## Mus musculus Tomm70a MKIAA0719 protein [Q80TT4]

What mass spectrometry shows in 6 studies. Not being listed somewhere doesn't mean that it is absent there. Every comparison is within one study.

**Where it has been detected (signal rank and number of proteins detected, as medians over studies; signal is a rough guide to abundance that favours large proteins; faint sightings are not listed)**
- fibroblasts  rank 400 of 7900 (1 study)
- anterior presomitic mesoderm  rank 850 of 7500 (1 study)
- somites  rank 850 of 7500 (1 study)
- posterior presomitic mesoderm  rank 900 of 7400 (1 study)
- muscle  rank 670 of 3500 (1 study)
- AML12 cells  rank 1200 of 4100 (1 study)
- Hepa 1-6 cells  rank 2600 of 4500 (1 study)

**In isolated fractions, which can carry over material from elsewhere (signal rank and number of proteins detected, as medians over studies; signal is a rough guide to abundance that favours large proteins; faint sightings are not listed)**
- retina, membranes  rank 210 of 1100 (1 study)